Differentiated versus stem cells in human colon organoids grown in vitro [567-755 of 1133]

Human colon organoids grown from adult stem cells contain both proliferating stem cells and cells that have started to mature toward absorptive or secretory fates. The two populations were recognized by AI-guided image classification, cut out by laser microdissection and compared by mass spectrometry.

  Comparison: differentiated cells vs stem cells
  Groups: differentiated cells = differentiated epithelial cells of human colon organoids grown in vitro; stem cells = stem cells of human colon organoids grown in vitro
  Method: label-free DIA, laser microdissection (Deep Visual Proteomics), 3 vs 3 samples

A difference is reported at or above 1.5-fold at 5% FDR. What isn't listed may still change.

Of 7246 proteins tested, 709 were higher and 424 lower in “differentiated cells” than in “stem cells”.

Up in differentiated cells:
  RP2 [O75695] — 1.9×, 3/3 agree
  NSDHL [Q15738] — 1.9×, 3/3 agree
  CTSD [P07339] — 1.9×, 3/3 agree
  LPCAT4 [Q643R3] — 1.9×, 3/3 agree
  SERPINB7 [O75635] — 1.9×, 3/3 agree
  OTC [P00480] — 1.9×, 3/3 agree
  GLYCTK [Q8IVS8] — 1.9×, 3/3 agree
  CPS1 [P31327] — 1.9×, 3/3 agree
  MVK [Q03426] — 1.9×, 3/3 agree
  CGN [Q9P2M7] — 1.9×, 3/3 agree
  UGT1A6 [P19224] — 1.9×, 3/3 agree
  PDLIM2 [Q96JY6] — 1.9×, 3/3 agree
  ACSL1 [P33121] — 1.9×, 3/3 agree
  PXMP2 [Q9NR77] — 1.9×, 3/3 agree
  CD58 [P19256] — 1.9×, 3/3 agree
  ECHDC2 [Q86YB7] — 1.9×, 3/3 agree
  FAM13A [O94988] — 1.9×, 3/3 agree
  CYP27A1 [Q02318] — 1.9×, 3/3 agree
  SERPINA12 [Q8IW75] — 1.9×, 3/3 agree
  FAM3D [Q96BQ1] — 1.9×, 3/3 agree
  BCAR3 [O75815] — 1.9×, 3/3 agree
  MISP [Q8IVT2] — 1.9×, 3/3 agree
  ZYG11B [Q9C0D3] — 1.9×, 3/3 agree
  CLTB [P09497] — 1.9×, 3/3 agree
  MGAT4A [Q9UM21] — 1.9×, 3/3 agree
  CYP2D6 [P10635] — 1.9×, 3/3 agree
  CAST [P20810] — 1.9×, 3/3 agree
  GPD1L [Q8N335] — 1.9×, 3/3 agree
  SH3PXD2A [Q5TCZ1] — 1.9×, 3/3 agree
  HPGD [P15428] — 1.9×, 3/3 agree
  CD2AP [Q9Y5K6] — 1.9×, 3/3 agree
  HECTD3 [Q5T447] — 1.9×, 3/3 agree
  TMT1A [Q9H8H3] — 1.9×, 3/3 agree
  NIBAN2 [Q96TA1] — 1.9×, 3/3 agree
  RHOC [P08134] — 1.9×, 3/3 agree
  TNS1 [Q9HBL0] — 1.9×, 3/3 agree
  PEDS1 [A5PLL7] — 1.9×, 3/3 agree
  PLCE1 [Q9P212] — 1.9×, 3/3 agree
  BAHCC1 [Q9P281] — 1.9×, 3/3 agree
  CTSZ [Q9UBR2] — 1.9×, 3/3 agree
  RHPN2 [Q8IUC4] — 1.9×, 3/3 agree
  SLC25A20 [O43772] — 1.8×, 3/3 agree
  SLC39A14 [Q15043] — 1.8×, 3/3 agree
  BHLHE40 [O14503] — 1.8×, 3/3 agree
  DOCK8 [Q8NF50] — 1.8×, 3/3 agree
  SNX9 [Q9Y5X1] — 1.8×, 3/3 agree
  TEP1 [Q99973] — 1.8×, 3/3 agree
  CYP4F2 [P78329] — 1.8×, 3/3 agree
  ATP2B4 [P23634] — 1.8×, 3/3 agree
  LRP1 [Q07954] — 1.8×, 3/3 agree
  ERBIN [Q96RT1] — 1.8×, 3/3 agree
  MGST3 [O14880] — 1.8×, 3/3 agree
  FAM162A [Q96A26] — 1.8×, 3/3 agree
  LAMC2 [Q13753] — 1.8×, 3/3 agree
  ACAP2 [Q15057] — 1.8×, 3/3 agree
  FAM210A [Q96ND0] — 1.8×, 3/3 agree
  KLK10 [O43240] — 1.8×, 3/3 agree
  GNA13 [Q14344] — 1.8×, 3/3 agree
  TMCC1 [O94876] — 1.8×, 3/3 agree
  OAS1 [P00973] — 1.8×, 3/3 agree
  STOM [P27105] — 1.8×, 3/3 agree
  MYDGF [Q969H8] — 1.8×, 3/3 agree
  CLCA4 [Q14CN2] — 1.8×, 3/3 agree
  ETHE1 [O95571] — 1.8×, 3/3 agree
  SULT2B1 [O00204] — 1.8×, 3/3 agree
  GUCY2C [P25092] — 1.8×, 3/3 agree
  AGR3 [Q8TD06] — 1.8×, 3/3 agree
  MUC1 [P15941] — 1.8×, 3/3 agree
  ABCB6 [Q9NP58] — 1.8×, 3/3 agree
  CHFR [Q96EP1] — 1.8×, 2/2 agree
  TOM1L2 [Q6ZVM7] — 1.8×, 3/3 agree
  ZZEF1 [O43149] — 1.8×, 3/3 agree
  RPS6KA1 [Q15418] — 1.8×, 3/3 agree
  EFNB1 [P98172] — 1.8×, 3/3 agree
  GHITM [Q9H3K2] — 1.8×, 3/3 agree
  RRAS [P10301] — 1.8×, 3/3 agree
  GSKIP [Q9P0R6] — 1.8×, 3/3 agree
  TSPAN3 [O60637] — 1.8×, 3/3 agree
  ACAD11 [Q709F0] — 1.8×, 3/3 agree
  ERCC6L2 [Q5T890] — 1.8×, 3/3 agree
  SERPINB6 [P35237] — 1.8×, 3/3 agree
  MYO18A [Q92614] — 1.8×, 3/3 agree
  SCP2 [P22307] — 1.8×, 3/3 agree
  PRKCD [Q05655] — 1.8×, 3/3 agree
  OSTF1 [Q92882] — 1.8×, 3/3 agree
  PSEN1 [P49768] — 1.8×, 3/3 agree
  RIC1 [Q4ADV7] — 1.8×, 3/3 agree
  HKDC1 [Q2TB90] — 1.8×, 3/3 agree
  UAP1 [Q16222] — 1.8×, 3/3 agree
  UBE2J1 [Q9Y385] — 1.8×, 3/3 agree
  LDHA [P00338] — 1.8×, 3/3 agree
  NADSYN1 [Q6IA69] — 1.8×, 3/3 agree
  SEC24D [O94855] — 1.8×, 3/3 agree
  ITGA9 [Q13797] — 1.8×, 3/3 agree
  TMC4 [Q7Z404] — 1.8×, 3/3 agree

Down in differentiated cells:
  GINS3 [Q9BRX5] — 1.6×, 3/3 agree
  ZNF609 [O15014] — 1.6×, 3/3 agree
  GMNN [O75496] — 1.6×, 3/3 agree
  TIA1 [P31483] — 1.6×, 3/3 agree
  WDR70 [Q9NW82] — 1.6×, 3/3 agree
  UNC119B [A6NIH7] — 1.6×, 3/3 agree
  ZNF579 [Q8NAF0] — 1.6×, 3/3 agree
  RCL1 [Q9Y2P8] — 1.6×, 3/3 agree
  NDUFS6 [O75380] — 1.6×, 3/3 agree
  EPHB2 [P29323] — 1.6×, 3/3 agree
  IQGAP3 [Q86VI3] — 1.6×, 3/3 agree
  SRPK1 [Q96SB4] — 1.6×, 3/3 agree
  BAG2 [O95816] — 1.6×, 3/3 agree
  NUBPL [Q8TB37] — 1.6×, 3/3 agree
  MCM4 [P33991] — 1.6×, 3/3 agree
  PNPLA4 [P41247] — 1.6×, 3/3 agree
  ZMYM3 [Q14202] — 1.6×, 3/3 agree
  NFIC [P08651] — 1.6×, 3/3 agree
  UBQLN4 [Q9NRR5] — 1.6×, 3/3 agree
  PSTPIP2 [Q9H939] — 1.6×, 3/3 agree
  NAP1L1 [P55209] — 1.6×, 3/3 agree
  L1RE1 [Q9UN81] — 1.6×, 3/3 agree
  SYNE2 [Q8WXH0] — 1.6×, 3/3 agree
  GATM [P50440] — 1.6×, 3/3 agree
  NOSIP [Q9Y314] — 1.6×, 3/3 agree
  UTP20 [O75691] — 1.6×, 3/3 agree
  CFAP298 [P57076] — 1.6×, 3/3 agree
  YTHDF2 [Q9Y5A9] — 1.6×, 3/3 agree
  RACGAP1 [Q9H0H5] — 1.6×, 3/3 agree
  NUF2 [Q9BZD4] — 1.6×, 3/3 agree
  ARHGEF2 [Q92974] — 1.6×, 3/3 agree
  RFC2 [P35250] — 1.6×, 3/3 agree
  PPP1R14B [Q96C90] — 1.6×, 3/3 agree
  POLR1A [O95602] — 1.6×, 3/3 agree
  CEMIP [Q8WUJ3] — 1.6×, 3/3 agree
  ADNP [Q9H2P0] — 1.6×, 3/3 agree
  TCEA1 [P23193] — 1.6×, 3/3 agree
  FOXP4 [Q8IVH2] — 1.6×, 3/3 agree
  NCAPD2 [Q15021] — 1.6×, 3/3 agree
  RBFOX2 [O43251] — 1.6×, 3/3 agree
  TRIM24 [O15164] — 1.6×, 3/3 agree
  SMC2 [O95347] — 1.6×, 3/3 agree
  XPO5 [Q9HAV4] — 1.6×, 3/3 agree
  POLR2J [P52435] — 1.6×, 3/3 agree
  SMC4 [Q9NTJ3] — 1.6×, 3/3 agree
  ASXL2 [Q76L83] — 1.6×, 3/3 agree
  RSF1 [Q96T23] — 1.6×, 3/3 agree
  SMARCD1 [Q96GM5] — 1.6×, 3/3 agree
  NOTCH1 [P46531] — 1.6×, 3/3 agree
  SRP14 [P37108] — 1.6×, 3/3 agree
  SELENOH [Q8IZQ5] — 1.6×, 3/3 agree
  PWP2 [Q15269] — 1.6×, 3/3 agree
  DIMT1 [Q9UNQ2] — 1.6×, 3/3 agree
  VEZF1 [Q14119] — 1.6×, 3/3 agree
  FTO [Q9C0B1] — 1.6×, 3/3 agree
  GATAD2B [Q8WXI9] — 1.6×, 3/3 agree
  MAD2L1 [Q13257] — 1.6×, 3/3 agree
  EMG1 [Q92979] — 1.6×, 3/3 agree
  POLR3F [Q9H1D9] — 1.6×, 3/3 agree
  POLD3 [Q15054] — 1.6×, 3/3 agree
  WDR46 [O15213] — 1.6×, 3/3 agree
  DCK [P27707] — 1.6×, 3/3 agree
  UTP18 [Q9Y5J1] — 1.6×, 3/3 agree
  UBLCP1 [Q8WVY7] — 1.6×, 3/3 agree
  TEAD1 [P28347] — 1.6×, 3/3 agree
  ACTR3B [Q9P1U1] — 1.6×, 3/3 agree
  G3BP1 [Q13283] — 1.6×, 3/3 agree
  DCAKD [Q8WVC6] — 1.6×, 3/3 agree
  RNASEH2A [O75792] — 1.6×, 3/3 agree
  URB2 [Q14146] — 1.6×, 3/3 agree
  NCOA5 [Q9HCD5] — 1.6×, 3/3 agree
  TOX4 [O94842] — 1.6×, 3/3 agree
  EXOSC9 [Q06265] — 1.6×, 3/3 agree
  TOMM34 [Q15785] — 1.6×, 3/3 agree
  TSEN34 [Q9BSV6] — 1.6×, 3/3 agree
  SETD1A [O15047] — 1.6×, 3/3 agree
  TMEM9 [Q9P0T7] — 1.6×, 3/3 agree
  SLBP [Q14493] — 1.5×, 3/3 agree
  ZNF703 [Q9H7S9] — 1.5×, 3/3 agree
  NT5DC3 [Q86UY8] — 1.5×, 3/3 agree
  SPG21 [Q9NZD8] — 1.5×, 3/3 agree
  FASTKD2 [Q9NYY8] — 1.5×, 3/3 agree
  RPRD1A [Q96P16] — 1.5×, 3/3 agree
  NOP14 [P78316] — 1.5×, 3/3 agree
  ZNF511 [Q8NB15] — 1.5×, 3/3 agree
  EEPD1 [Q7L9B9] — 1.5×, 3/3 agree
  SUMO1 [P63165] — 1.5×, 3/3 agree
  PIN4 [Q9Y237] — 1.5×, 3/3 agree
  IMP3 [Q9NV31] — 1.5×, 3/3 agree
  ANAPC7 [Q9UJX3] — 1.5×, 3/3 agree
  DHX30 [Q7L2E3] — 1.5×, 3/3 agree
  NLE1 [Q9NVX2] — 1.5×, 3/3 agree
  POLR1C [O15160] — 1.5×, 3/3 agree
  DDX50 [Q9BQ39] — 1.5×, 3/3 agree